== Polar metabolites in human ovarian cancer cell lines (negative-mode HILIC) ==

Ovarian cancer lines from the Cancer Cell Line Encyclopedia were grown untreated in standard media with fetal bovine serum. Polar metabolites were extracted with cold 80% methanol and quantified by targeted HILIC mass spectrometry in negative ion mode. This approach suits anionic metabolites such as carboxylic acids, sugar phosphates and nucleotides.

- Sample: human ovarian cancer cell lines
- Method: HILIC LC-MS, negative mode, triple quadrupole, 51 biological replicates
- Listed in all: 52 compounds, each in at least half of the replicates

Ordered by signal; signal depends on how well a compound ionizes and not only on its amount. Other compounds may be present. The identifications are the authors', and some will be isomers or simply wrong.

- Hexose
- Lactic acid
- Sorbitol
- Malic acid
- Succinic acid or Methylmalonic acid
- Pantothenic acid
- Citric acid
- Glutathione
- Fumaric acid or Maleic acid or 2-Oxoisovaleric acid
- Phosphocreatine
- Xanthine
- Hexose phosphate
- Uracil
- Uric acid
- 2-Hydroxyglutaric acid
- UDP-galactose or UDP-glucose
- NAD+
- Glycerol 3-phosphate
- Inositol
- Thymine
- 2-Oxoglutaric acid
- Isocitric acid
- Ribose 5-phosphate or Ribulose 5-phosphate
- Uridine
- Glucuronic acid
- Oxalic acid
- 4-Pyridoxic acid
- Glutathione disulfide
- Cystathionine
- Dihydroxyacetone phosphate or Glyceraldehyde 3-phosphate
- Adipic acid
- 3-Phosphoglyceric acid
- AMP
- Aconitic acid
- Hypoxanthine
- 2-Aminoadipic acid
- 6-Phosphogluconic acid
- Adenine
- Cytidine
- Inosine
- Malondialdehyde
- Erythrose 4-phosphate
- 3-Methyladipic acid or Pimelic acid
- GMP
- Kynurenine
- Phosphoenolpyruvic acid
- 2-Hydroxybutyric acid
- CMP
- Guanosine
- dCMP
- NADP+
- cAMP

Glycolysis and the TCA cycle account for most of the top of the list: hexose, lactate, malate, succinate and citrate. Reduced glutathione far exceeds its oxidized disulfide, as expected for healthy cells.